== LOC100786132 – RRM domain-containing protein in Glycine max ==

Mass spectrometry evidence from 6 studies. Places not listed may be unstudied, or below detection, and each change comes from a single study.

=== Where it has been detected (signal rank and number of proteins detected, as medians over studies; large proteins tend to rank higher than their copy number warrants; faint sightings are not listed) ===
  tempeh (microbial community with Glycine max) [rank 620 of 1100 (1 study)]
  seed [rank 1500 of 3500 (1 study)]
  alternative protein food [rank 1600 of 4300 (1 study)]
  leaf [rank 2600 of 7200 (1 study)]
  radicle [rank 1900 of 3100 (1 study)]
  root [rank 2800 of 5500 (1 study)]

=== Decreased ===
  50 mM CaCl2 vs water — radicles of germinating soybean seeds — 2.5x (n=3)